## GLYMA_17G002400 – 2-C-methyl-D-erythritol 4-phosphate cytidylyltransferase, chloroplastic, Glycine max

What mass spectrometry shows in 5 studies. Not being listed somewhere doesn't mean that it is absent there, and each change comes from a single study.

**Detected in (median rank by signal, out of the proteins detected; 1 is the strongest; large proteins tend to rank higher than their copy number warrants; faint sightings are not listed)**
- seed	no. 1400 of 3500 (1 study)
- leaf	no. 1000 of 1900 (3 studies, 870 to 1100)
- root	no. 2500 of 5500 (1 study)